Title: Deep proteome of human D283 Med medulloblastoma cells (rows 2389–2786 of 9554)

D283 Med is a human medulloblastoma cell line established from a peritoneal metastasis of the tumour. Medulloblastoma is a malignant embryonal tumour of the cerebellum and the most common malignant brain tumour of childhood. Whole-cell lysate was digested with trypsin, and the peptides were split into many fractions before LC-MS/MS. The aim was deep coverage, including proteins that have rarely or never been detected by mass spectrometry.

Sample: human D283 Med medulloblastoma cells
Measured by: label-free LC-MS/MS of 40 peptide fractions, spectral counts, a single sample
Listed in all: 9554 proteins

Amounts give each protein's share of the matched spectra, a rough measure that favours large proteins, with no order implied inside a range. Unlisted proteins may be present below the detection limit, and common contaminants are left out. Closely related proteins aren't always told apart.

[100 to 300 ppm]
AAAS Aladin [Q9NRG9]
AAK1 AP2-associated protein kinase 1 [Q2M2I8]
ABCA7 Phospholipid-transporting ATPase ABCA7 [Q8IZY2]
ABHD16A Phosphatidylserine lipase ABHD16A [O95870]
ABL2 Tyrosine-protein kinase ABL2 [P42684]
ACSF3 Malonate--CoA ligase ACSF3, mitochondrial [Q4G176]
ACTR1B Beta-centractin [P42025]
ACTR8 Actin-related protein 8 [Q9H981]
ADAM17 Disintegrin and metalloproteinase domain-containing protein 17 [P78536]
ADNP2 Activity-dependent neuroprotector homeobox protein 2 [Q6IQ32]
ADPGK ADP-dependent glucokinase [Q9BRR6]
ADSL Adenylosuccinate lyase [P30566]
AGTPBP1 Cytosolic carboxypeptidase 1 [Q9UPW5]
AHCYL1 S-adenosylhomocysteine hydrolase-like protein 1 [O43865]
AIMP1 Aminoacyl tRNA synthase complex-interacting multifunctional protein 1 [Q12904]
AK2 Adenylate kinase 2, mitochondrial [P54819]
AK3 GTP:AMP phosphotransferase AK3, mitochondrial [Q9UIJ7]
AKR1A1 Aldo-keto reductase family 1 member A1 [P14550]
ALG10 Dol-P-Glc:Glc(2)Man(9)GlcNAc(2)-PP-Dol alpha-1,2-glucosyltransferase [Q5BKT4]
ANKFY1 Rabankyrin-5 [Q9P2R3]
ANKS1A Ankyrin repeat and SAM domain-containing protein 1A [Q92625]
ARG2 Arginase-2, mitochondrial [P78540]
ARHGAP1 Rho GTPase-activating protein 1 [Q07960]
ARHGAP10 Rho GTPase-activating protein 10 [A1A4S6]
ARHGEF11 Rho guanine nucleotide exchange factor 11 [O15085]
ARHGEF18 Rho guanine nucleotide exchange factor 18 [Q6ZSZ5]
ARHGEF40 Rho guanine nucleotide exchange factor 40 [Q8TER5]
ARIH1 E3 ubiquitin-protein ligase ARIH1 [Q9Y4X5]
ARMCX4 Armadillo repeat-containing X-linked protein 4 [Q5H9R4]
ARPC2 Actin-related protein 2/3 complex subunit 2 [O15144]
ASXL2 Putative Polycomb group protein ASXL2 [Q76L83]
ATAD1 Outer mitochondrial transmembrane helix translocase [Q8NBU5]
ATAD5 ATPase family AAA domain-containing protein 5 [Q96QE3]
ATG2B Autophagy-related protein 2 homolog B [Q96BY7]
ATG7 Ubiquitin-like modifier-activating enzyme ATG7 [O95352]
ATP13A2 Polyamine-transporting ATPase 13A2 [Q9NQ11]
ATP5ME ATP synthase F(0) complex subunit e, mitochondrial [P56385]
ATP6AP1 V-type proton ATPase subunit S1 [Q15904]
ATRN Attractin [O75882]
AUTS2 Autism susceptibility gene 2 protein [Q8WXX7]
BARD1 BRCA1-associated RING domain protein 1 [Q99728]
BCAT2 Branched-chain-amino-acid aminotransferase, mitochondrial [O15382]
BCKDK Branched-chain alpha-ketoacid dehydrogenase kinase [O14874]
BCL11B B-cell lymphoma/leukemia 11B [Q9C0K0]
BCL2L13 Bcl-2-like protein 13 [Q9BXK5]
BICRA BRD4-interacting chromatin-remodeling complex-associated protein [Q9NZM4]
BRAT1 Integrator complex assembly factor BRAT1 [Q6PJG6]
BRPF1 Peregrin [P55201]
CALM3 Calmodulin-3 [P0DP25]
CAMK2D Calcium/calmodulin-dependent protein kinase type II subunit delta [Q13557]
CARM1 Histone-arginine methyltransferase CARM1 [Q86X55]
CARS2 Probable cysteine--tRNA ligase, mitochondrial [Q9HA77]
CASC3 Protein CASC3 [O15234]
CC2D1A Coiled-coil and C2 domain-containing protein 1A [Q6P1N0]
CCNK Cyclin-K [O75909]
CCP110 Centriolar coiled-coil protein of 110 kDa [O43303]
CDC23 Cell division cycle protein 23 homolog [Q9UJX2]
CDCA2 Cell division cycle-associated protein 2 [Q69YH5]
CDR2 Cerebellar degeneration-related protein 2 [Q01850]
CDYL Chromodomain Y-like protein [Q9Y232]
CENPV Centromere protein V [Q7Z7K6]
CGNL1 Cingulin-like protein 1 [Q0VF96]
CHAF1B Chromatin assembly factor 1 subunit B [Q13112]
CHID1 Chitinase domain-containing protein 1 [Q9BWS9]
CISD2 CDGSH iron-sulfur domain-containing protein 2 [Q8N5K1]
CLMN Calmin [Q96JQ2]
CNNM3 Metal transporter CNNM3 [Q8NE01]
COG3 Conserved oligomeric Golgi complex subunit 3 [Q96JB2]
COG5 Conserved oligomeric Golgi complex subunit 5 [Q9UP83]
COX6A1 Cytochrome c oxidase subunit 6A1, mitochondrial [P12074]
COX6B1 Cytochrome c oxidase subunit 6B1 [P14854]
CPSF4 Cleavage and polyadenylation specificity factor subunit 4 [O95639]
CRYZ Quinone oxidoreductase [Q08257]
CSNK1G3 Casein kinase I isoform gamma-3 [Q9Y6M4]
CTNND2 Catenin delta-2 [Q9UQB3]
DCAF8 DDB1- and CUL4-associated factor 8 [Q5TAQ9]
DCBLD2 Discoidin, CUB and LCCL domain-containing protein 2 [Q96PD2]
DDB2 DNA damage-binding protein 2 [Q92466]
DDX19A ATP-dependent RNA helicase DDX19A [Q9NUU7]
DDX49 Probable ATP-dependent RNA helicase DDX49 [Q9Y6V7]
DDX56 Probable ATP-dependent RNA helicase DDX56 [Q9NY93]
DHRS7 Dehydrogenase/reductase SDR family member 7 [Q9Y394]
DHX40 Probable ATP-dependent RNA helicase DHX40 [Q8IX18]
DIMT1 Dimethyladenosine transferase [Q9UNQ2]
DIPK2A Divergent protein kinase domain 2A [Q8NDZ4]
DIS3L DIS3-like exonuclease 1 [Q8TF46]
DISC1 Disrupted in schizophrenia 1 protein [Q9NRI5]
DLG5 Disks large homolog 5 [Q8TDM6]
DOCK11 Dedicator of cytokinesis protein 11 [Q5JSL3]
DOCK5 Dedicator of cytokinesis protein 5 [Q9H7D0]
DSC2 Desmocollin-2 [Q02487]
DSG2 Desmoglein-2 [Q14126]
DYNLL1 Dynein light chain 1, cytoplasmic [P63167]
ECI2 Enoyl-CoA delta isomerase 2 [O75521]
EEF1E1 Eukaryotic translation elongation factor 1 epsilon-1 [O43324]
EFL1 Elongation factor-like GTPase 1 [Q7Z2Z2]
EI24 Etoposide-induced protein 2.4 homolog [O14681]
EIF2AK2 Interferon-induced, double-stranded RNA-activated protein kinase [P19525]
EIF2B5 Translation initiation factor eIF2B subunit epsilon [Q13144]
EIF2S2 Eukaryotic translation initiation factor 2 subunit 2 [P20042]
EIF3D Eukaryotic translation initiation factor 3 subunit D [O15371]
EIF4B Eukaryotic translation initiation factor 4B [P23588]
ELF2 ETS-related transcription factor Elf-2 [Q15723]
EMD Emerin [P50402]
EPB41L3 Band 4.1-like protein 3 [Q9Y2J2]
EPS15 Epidermal growth factor receptor substrate 15 [P42566]
ERC1 ELKS/Rab6-interacting/CAST family member 1 [Q8IUD2]
ERCC5 DNA excision repair protein ERCC-5 [P28715]
ERCC6 DNA excision repair protein ERCC-6 [Q03468]
ESCO2 N-acetyltransferase ESCO2 [Q56NI9]
EXOSC2 Exosome complex component RRP4 [Q13868]
FADS1 Acyl-CoA (8-3)-desaturase [O60427]
FAM193A Protein FAM193A [P78312]
FAR1 Fatty acyl-CoA reductase 1 [Q8WVX9]
FARS2 Phenylalanine--tRNA ligase, mitochondrial [O95363]
FBLL1 RNA 2'-O-methyltransferase FBLL1 [A6NHQ2]
FBXL18 F-box/LRR-repeat protein 18 [Q96ME1]
FXR2 RNA-binding protein FXR2 [P51116]
GAK Cyclin-G-associated kinase [O14976]
GAR1 H/ACA ribonucleoprotein complex subunit 1 [Q9NY12]
GET3 ATPase GET3 [O43681]
GHDC GH3 domain-containing protein [Q8N2G8]
GNL3L Guanine nucleotide-binding protein-like 3-like protein [Q9NVN8]
GOLGA4 Golgin subfamily A member 4 [Q13439]
GOPC Golgi-associated PDZ and coiled-coil motif-containing protein [Q9HD26]
GPATCH1 G patch domain-containing protein 1 [Q9BRR8]
GPT2 Alanine aminotransferase 2 [Q8TD30]
GRAMD1A Protein Aster-A [Q96CP6]
GTF2IRD1 General transcription factor II-I repeat domain-containing protein 1 [Q9UHL9]
HDAC3 Histone deacetylase 3 [O15379]
HEATR5A HEAT repeat-containing protein 5A [Q86XA9]
HEATR6 HEAT repeat-containing protein 6 [Q6AI08]
HELZ2 3'-5' exoribonuclease HELZ2 [Q9BYK8]
HEXB Beta-hexosaminidase subunit beta [P07686]
HM13 Signal peptide peptidase [Q8TCT9]
HMGB3 High mobility group protein B3 [O15347]
HOOK2 Protein Hook homolog 2 [Q96ED9]
HSPA13 Heat shock 70 kDa protein 13 [P48723]
IFT122 Intraflagellar transport protein 122 homolog [Q9HBG6]
IFT172 Intraflagellar transport protein 172 homolog [Q9UG01]
IGF1R Insulin-like growth factor 1 receptor [P08069]
IGSF3 Immunoglobulin superfamily member 3 [O75054]
IK Protein Red [Q13123]
IMPG2 Interphotoreceptor matrix proteoglycan 2 [Q9BZV3]
INTS9 Integrator complex subunit 9 [Q9NV88]
IP6K1 Inositol hexakisphosphate kinase 1 [Q92551]
KIF15 Kinesin-like protein KIF15 [Q9NS87]
KIF16B Kinesin-like protein KIF16B [Q96L93]
KIF18A Kinesin-like protein KIF18A [Q8NI77]
KIF20A Kinesin-like protein KIF20A [O95235]
KIF26A Kinesin-like protein KIF26A [Q9ULI4]
KIF7 Kinesin-like protein KIF7 [Q2M1P5]
KIFBP KIF-binding protein [Q96EK5]
KLHDC4 Kelch domain-containing protein 4 [Q8TBB5]
KNOP1 Lysine-rich nucleolar protein 1 [Q1ED39]
KYAT3 Kynurenine--oxoglutarate transaminase 3 [Q6YP21]
L1TD1 LINE-1 type transposase domain-containing protein 1 [Q5T7N2]
LAMB1 Laminin subunit beta-1 [P07942]
LAMTOR1 Ragulator complex protein LAMTOR1 [Q6IAA8]
LIMA1 LIM domain and actin-binding protein 1 [Q9UHB6]
LRCH2 Leucine-rich repeat and calponin homology domain-containing protein 2 [Q5VUJ6]
LRRC57 Leucine-rich repeat-containing protein 57 [Q8N9N7]
LUC7L Putative RNA-binding protein Luc7-like 1 [Q9NQ29]
LYST Lysosomal-trafficking regulator [Q99698]
MAGED2 Melanoma-associated antigen D2 [Q9UNF1]
MAN1A2 Mannosyl-oligosaccharide 1,2-alpha-mannosidase IB [O60476]
MAN2B1 Lysosomal alpha-mannosidase [O00754]
MAN2C1 Alpha-mannosidase 2C1 [Q9NTJ4]
MAP2K7 Dual specificity mitogen-activated protein kinase kinase 7 [O14733]
MARF1 Meiosis regulator and mRNA stability factor 1 [Q9Y4F3]
MAST3 Microtubule-associated serine/threonine-protein kinase 3 [O60307]
MBD1 Methyl-CpG-binding domain protein 1 [Q9UIS9]
MCRS1 Microspherule protein 1 [Q96EZ8]
MCTS1 Malignant T-cell-amplified sequence 1 [Q9ULC4]
MED13 Mediator of RNA polymerase II transcription subunit 13 [Q9UHV7]
MEF2D Myocyte-specific enhancer factor 2D [Q14814]
METTL3 N(6)-adenosine-methyltransferase catalytic subunit METTL3 [Q86U44]
MFN1 Mitofusin-1 [Q8IWA4]
MLLT10 Protein AF-10 [P55197]
MPHOSPH10 U3 small nucleolar ribonucleoprotein protein MPP10 [O00566]
MRPL12 Large ribosomal subunit protein bL12m [P52815]
MRPL13 Large ribosomal subunit protein uL13m [Q9BYD1]
MRPL9 Large ribosomal subunit protein bL9m [Q9BYD2]
MRPS30 Large ribosomal subunit protein mL65 [Q9NP92]
MTMR3 Phosphatidylinositol-3,5-bisphosphate 3-phosphatase MTMR3 [Q13615]
MYL6B Myosin light chain 6B [P14649]
NAA35 N-alpha-acetyltransferase 35, NatC auxiliary subunit [Q5VZE5]
NAV2 Neuron navigator 2 [Q8IVL1]
NCAPD3 Condensin-2 complex subunit D3 [P42695]
NCAPG2 Condensin-2 complex subunit G2 [Q86XI2]
NDC80 Kinetochore protein NDC80 homolog [O14777]
NDRG3 Protein NDRG3 [Q9UGV2]
NDUFA13 NADH dehydrogenase [ubiquinone] 1 alpha subcomplex subunit 13 [Q9P0J0]
NFATC4 Nuclear factor of activated T-cells, cytoplasmic 4 [Q14934]
NFIA Nuclear factor 1 A-type [Q12857]
NFS1 Cysteine desulfurase [Q9Y697]
NIBAN2 Protein Niban 2 [Q96TA1]
NIP7 60S ribosome subunit biogenesis protein NIP7 homolog [Q9Y221]
NIPSNAP3A Protein NipSnap homolog 3A [Q9UFN0]
NLN Neurolysin, mitochondrial [Q9BYT8]
NMD3 60S ribosomal export protein NMD3 [Q96D46]
NOVA1 RNA-binding protein Nova-1 [P51513]
NPC1 NPC intracellular cholesterol transporter 1 [O15118]
NR2C2 Nuclear receptor subfamily 2 group C member 2 [P49116]
NRDC Nardilysin [O43847]
NRM Nurim [Q8IXM6]
NSL1 Kinetochore-associated protein NSL1 homolog [Q96IY1]
NUDT19 Acyl-coenzyme A diphosphatase NUDT19 [A8MXV4]
NUP62 Nuclear pore glycoprotein p62 [P37198]
NUSAP1 Nucleolar and spindle-associated protein 1 [Q9BXS6]
ODR4 Protein odr-4 homolog [Q5SWX8]
ORC1 Origin recognition complex subunit 1 [Q13415]
OS9 Protein OS-9 [Q13438]
OTUD7B OTU domain-containing protein 7B [Q6GQQ9]
PAFAH1B3 Platelet-activating factor acetylhydrolase IB subunit alpha1 [Q15102]
PAPOLG Poly(A) polymerase gamma [Q9BWT3]
PARG Poly(ADP-ribose) glycohydrolase [Q86W56]
PARN Poly(A)-specific ribonuclease PARN [O95453]
PARP4 Protein mono-ADP-ribosyltransferase PARP4 [Q9UKK3]
PBXIP1 Pre-B-cell leukemia transcription factor-interacting protein 1 [Q96AQ6]
PDCD4 Programmed cell death protein 4 [Q53EL6]
PDCD6 Programmed cell death protein 6 [O75340]
PHRF1 PHD and RING finger domain-containing protein 1 [Q9P1Y6]
PIGQ Phosphatidylinositol N-acetylglucosaminyltransferase subunit Q [Q9BRB3]
PIK3C2B Phosphatidylinositol 4-phosphate 3-kinase C2 domain-containing subunit beta [O00750]
PLA2G6 85/88 kDa calcium-independent phospholipase A2 [O60733]
POGLUT3 Protein O-glucosyltransferase 3 [Q7Z4H8]
POLR1G DNA-directed RNA polymerase I subunit RPA34 [O15446]
PPIP5K2 Inositol hexakisphosphate and diphosphoinositol-pentakisphosphate kinase 2 [O43314]
PPM1B Protein phosphatase 1B [O75688]
PPP1R13L RelA-associated inhibitor [Q8WUF5]
PPT1 Palmitoyl-protein thioesterase 1 [P50897]
PRAME Melanoma antigen preferentially expressed in tumors [P78395]
PRKCQ Protein kinase C theta type [Q04759]
PRKD3 Serine/threonine-protein kinase D3 [O94806]
PRP4K Serine/threonine-protein kinase PRP4 homolog [Q13523]
PRPSAP1 Phosphoribosyl pyrophosphate synthase-associated protein 1 [Q14558]
PSAP Prosaposin [P07602]
PTCD1 Pentatricopeptide repeat-containing protein 1, mitochondrial [O75127]
PTGES2 Prostaglandin E synthase 2 [Q9H7Z7]
PTPN9 Tyrosine-protein phosphatase non-receptor type 9 [P43378]
PTPRA Receptor-type tyrosine-protein phosphatase alpha [P18433]
QDPR Dihydropteridine reductase [P09417]
QPCTL Glutaminyl-peptide cyclotransferase-like protein [Q9NXS2]
RAB11FIP1 Rab11 family-interacting protein 1 [Q6WKZ4]
RAB21 Ras-related protein Rab-21 [Q9UL25]
RAB35 Ras-related protein Rab-35 [Q15286]
RABGAP1 Rab GTPase-activating protein 1 [Q9Y3P9]
RAC1 Ras-related C3 botulinum toxin substrate 1 [P63000]
RANBP1 Ran-specific GTPase-activating protein [P43487]
RANBP9 Ran-binding protein 9 [Q96S59]
RARS2 Probable arginine--tRNA ligase, mitochondrial [Q5T160]
RBM25 RNA-binding protein 25 [P49756]
RBM7 RNA-binding protein 7 [Q9Y580]
RFX1 MHC class II regulatory factor RFX1 [P22670]
RMDN1 Regulator of microtubule dynamics protein 1 [Q96DB5]
RMND1 Required for meiotic nuclear division protein 1 homolog [Q9NWS8]
RNF31 E3 ubiquitin-protein ligase RNF31 [Q96EP0]
RNGTT mRNA-capping enzyme [O60942]
RPL28 Large ribosomal subunit protein eL28 [P46779]
RPL34 Large ribosomal subunit protein eL34 [P49207]
RPL7L1 Ribosomal protein uL30-like [Q6DKI1]
RPS6KA3 Ribosomal protein S6 kinase alpha-3 [P51812]
RRP7A Ribosomal RNA-processing protein 7 homolog A [Q9Y3A4]
RUSF1 RUS family member 1 [Q96GQ5]
SAR1A Small COPII coat GTPase SAR1A [Q9NR31]
SARS2 Serine--tRNA ligase, mitochondrial [Q9NP81]
SBF2 Myotubularin-related protein 13 [Q86WG5]
SCAI Protein SCAI [Q8N9R8]
SCFD2 Sec1 family domain-containing protein 2 [Q8WU76]
SCMH1 Polycomb protein SCMH1 [Q96GD3]
SEH1L Nucleoporin SEH1 [Q96EE3]
SETD1A Histone-lysine N-methyltransferase SETD1A [O15047]
SETD1B Histone-lysine N-methyltransferase SETD1B [Q9UPS6]
SETMAR Histone-lysine N-methyltransferase SETMAR [Q53H47]
SFSWAP Splicing factor, suppressor of white-apricot homolog [Q12872]
SGTA Small glutamine-rich tetratricopeptide repeat-containing protein alpha [O43765]
SH3GL1 Endophilin-A2 [Q99961]
SIK3 Serine/threonine-protein kinase SIK3 [Q9Y2K2]
SLC12A4 Solute carrier family 12 member 4 [Q9UP95]
SLC25A20 Mitochondrial carnitine/acylcarnitine carrier protein [O43772]
SLC39A10 Zinc transporter ZIP10 [Q9ULF5]
SLIT1 Slit homolog 1 protein [O75093]
SMAD3 Mothers against decapentaplegic homolog 3 [P84022]
SMAD5 Mothers against decapentaplegic homolog 5 [Q99717]
SMAD9 Mothers against decapentaplegic homolog 9 [O15198]
SMC6 Structural maintenance of chromosomes protein 6 [Q96SB8]
SNX1 Sorting nexin-1 [Q13596]
SORCS2 VPS10 domain-containing receptor SorCS2 [Q96PQ0]
SPECC1L Cytospin-A [Q69YQ0]
SPTBN4 Spectrin beta chain, non-erythrocytic 4 [Q9H254]
SPTY2D1 Protein SPT2 homolog [Q68D10]
SRC Proto-oncogene tyrosine-protein kinase Src [P12931]
SRGAP2 SLIT-ROBO Rho GTPase-activating protein 2 [O75044]
SRSF2 Serine/arginine-rich splicing factor 2 [Q01130]
STK4 Serine/threonine-protein kinase 4 [Q13043]
STXBP4 Syntaxin-binding protein 4 [Q6ZWJ1]
SUB1 Activated RNA polymerase II transcriptional coactivator p15 [P53999]
SUGT1 Protein SGT1 homolog [Q9Y2Z0]
SYNJ1 Synaptojanin-1 [O43426]
TACO1 Translational activator of cytochrome c oxidase 1 [Q9BSH4]
TAF15 TATA-binding protein-associated factor 2N [Q92804]
TALDO1 Transaldolase [P37837]
TAOK3 Serine/threonine-protein kinase TAO3 [Q9H2K8]
TARBP1 tRNA (guanosine(18)-2'-O)-methyltransferase TARBP1 [Q13395]
TBC1D17 TBC1 domain family member 17 [Q9HA65]
TDRD3 Tudor domain-containing protein 3 [Q9H7E2]
TEP1 Telomerase protein component 1 [Q99973]
THOC3 THO complex subunit 3 [Q96J01]
THUMPD1 THUMP domain-containing protein 1 [Q9NXG2]
TM9SF4 Transmembrane 9 superfamily member 4 [Q92544]
TMEM33 Transmembrane protein 33 [P57088]
TMOD3 Tropomodulin-3 [Q9NYL9]
TOR1AIP2 Torsin-1A-interacting protein 2 [Q8NFQ8]
TP53BP2 Apoptosis-stimulating of p53 protein 2 [Q13625]
TRAPPC11 Trafficking protein particle complex subunit 11 [Q7Z392]
TRIM32 E3 ubiquitin-protein ligase TRIM32 [Q13049]
TRIP4 Activating signal cointegrator 1 [Q15650]
TRMT5 tRNA (guanine(37)-N(1))-methyltransferase [Q32P41]
TSFM Elongation factor Ts, mitochondrial [P43897]
TTC21B Tetratricopeptide repeat protein 21B [Q7Z4L5]
UAP1L1 UDP-N-acetylhexosamine pyrophosphorylase-like protein 1 [Q3KQV9]
UGGT2 UDP-glucose:glycoprotein glucosyltransferase 2 [Q9NYU1]
UGP2 UTP--glucose-1-phosphate uridylyltransferase [Q16851]
ULK1 Serine/threonine-protein kinase ULK1 [O75385]
USP15 Ubiquitin carboxyl-terminal hydrolase 15 [Q9Y4E8]
USP32 Ubiquitin carboxyl-terminal hydrolase 32 [Q8NFA0]
USP33 Ubiquitin carboxyl-terminal hydrolase 33 [Q8TEY7]
VAT1 Synaptic vesicle membrane protein VAT-1 homolog [Q99536]
VPS36 Vacuolar protein-sorting-associated protein 36 [Q86VN1]
WDFY1 WD repeat and FYVE domain-containing protein 1 [Q8IWB7]
WDR24 GATOR2 complex protein WDR24 [Q96S15]
WDR44 WD repeat-containing protein 44 [Q5JSH3]
WDR48 WD repeat-containing protein 48 [Q8TAF3]
WDR59 GATOR2 complex protein WDR59 [Q6PJI9]
WDR70 WD repeat-containing protein 70 [Q9NW82]
WRN Bifunctional 3'-5' exonuclease/ATP-dependent helicase WRN [Q14191]
ZBTB17 Zinc finger and BTB domain-containing protein 17 [Q13105]
ZBTB39 Zinc finger and BTB domain-containing protein 39 [O15060]
ZC2HC1A Zinc finger C2HC domain-containing protein 1A [Q96GY0]
ZC3H11A Zinc finger CCCH domain-containing protein 11A [O75152]
ZC3H13 Zinc finger CCCH domain-containing protein 13 [Q5T200]
ZFP62 Zinc finger protein 62 homolog [Q8NB50]
ZMYM1 Zinc finger MYM-type protein 1 [Q5SVZ6]
ZNF24 Zinc finger protein 24 [P17028]
ZNF346 Zinc finger protein 346 [Q9UL40]
ZNF512B Zinc finger protein 512B [Q96KM6]
ZNF618 Zinc finger protein 618 [Q5T7W0]
ZNF787 Zinc finger protein 787 [Q6DD87]
ZNF827 Zinc finger protein 827 [Q17R98]
ZNF91 Zinc finger protein 91 [Q05481]

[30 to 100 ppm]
ABCB7 Iron-sulfur clusters transporter ABCB7, mitochondrial [O75027]
AGAP1 Arf-GAP with GTPase, ANK repeat and PH domain-containing protein 1 [Q9UPQ3]
AMOTL2 Angiomotin-like protein 2 [Q9Y2J4]
ANAPC2 Anaphase-promoting complex subunit 2 [Q9UJX6]
BNIP3L BCL2/adenovirus E1B 19 kDa protein-interacting protein 3-like [O60238]
BRWD3 Bromodomain and WD repeat-containing protein 3 [Q6RI45]
CARMIL1 F-actin-uncapping protein LRRC16A [Q5VZK9]
CBLL1 E3 ubiquitin-protein ligase Hakai [Q75N03]
DAB2IP Disabled homolog 2-interacting protein [Q5VWQ8]
ECSIT Evolutionarily conserved signaling intermediate in Toll pathway, mitochondrial [Q9BQ95]
EPC2 Enhancer of polycomb homolog 2 [Q52LR7]
ERAP2 Endoplasmic reticulum aminopeptidase 2 [Q6P179]
ERCC4 DNA repair endonuclease XPF [Q92889]
ERCC6L DNA excision repair protein ERCC-6-like [Q2NKX8]
FAF1 FAS-associated factor 1 [Q9UNN5]
FBXO11 F-box only protein 11 [Q86XK2]
FNDC3B Fibronectin type III domain-containing protein 3B [Q53EP0]
GIT2 ARF GTPase-activating protein GIT2 [Q14161]
GRAMD1B Protein Aster-B [Q3KR37]
HAUS3 HAUS augmin-like complex subunit 3 [Q68CZ6]
ICE1 Little elongation complex subunit 1 [Q9Y2F5]
KCNN3 Small conductance calcium-activated potassium channel protein 3 [Q9UGI6]
LRCH3 DISP complex protein LRCH3 [Q96II8]
MAP3K1 Mitogen-activated protein kinase kinase kinase 1 [Q13233]
MRPL4 Large ribosomal subunit protein uL4m [Q9BYD3]
MTMR6 Phosphatidylinositol-3,5-bisphosphate 3-phosphatase MTMR6 [Q9Y217]
NHERF1 Na(+)/H(+) exchange regulatory cofactor NHE-RF1 [O14745]
NRDE2 Nuclear exosome regulator NRDE2 [Q9H7Z3]
PCNX3 Pecanex-like protein 3 [Q9H6A9]
POGLUT2 Protein O-glucosyltransferase 2 [Q6UW63]
POLD2 DNA polymerase delta subunit 2 [P49005]
PPP1CB Serine/threonine-protein phosphatase PP1-beta catalytic subunit [P62140]
PRORP Mitochondrial ribonuclease P catalytic subunit [O15091]
RAB2B Ras-related protein Rab-2B [Q8WUD1]
SH3BP4 SH3 domain-binding protein 4 [Q9P0V3]
SHROOM2 Protein Shroom2 [Q13796]
SNTB2 Beta-2-syntrophin [Q13425]
SYTL4 Synaptotagmin-like protein 4 [Q96C24]
TRIM58 E3 ubiquitin-protein ligase TRIM58 [Q8NG06]
TRPM7 Transient receptor potential cation channel subfamily M member 7 [Q96QT4]
UAP1 UDP-N-acetylhexosamine pyrophosphorylase [Q16222]
UNK RING finger protein unkempt homolog [Q9C0B0]
USP10 Ubiquitin carboxyl-terminal hydrolase 10 [Q14694]
UVRAG UV radiation resistance-associated gene protein [Q9P2Y5]
ZHX1 Zinc fingers and homeoboxes protein 1 [Q9UKY1]
ZNF142 Zinc finger protein 142 [P52746]
ZNF445 Zinc finger protein 445 [P59923]